# Os06g0264300 Ubiquitin receptor RAD23 in Oryza sativa [Q5Z6P9]

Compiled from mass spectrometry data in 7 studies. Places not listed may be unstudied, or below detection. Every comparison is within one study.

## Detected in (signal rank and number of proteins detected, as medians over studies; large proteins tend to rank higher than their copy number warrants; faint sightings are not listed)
cultured cells | no. 570 of 1900 (1 study)
seedling | no. 1000 of 4200 (1 study)
shoot (Oryza sativa with Rhizoctonia solani) | no. 1100 of 4300 (1 study)
shoot | no. 1100 of 4300 (1 study)
leaf | no. 2700 of 7700 (4 studies, 480 to 3600)
seed | no. 3600 of 6000 (1 study)

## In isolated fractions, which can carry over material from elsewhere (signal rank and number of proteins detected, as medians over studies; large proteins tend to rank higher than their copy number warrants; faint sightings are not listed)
shoot, extracellular vesicles | no. 1000 of 3900 (1 study)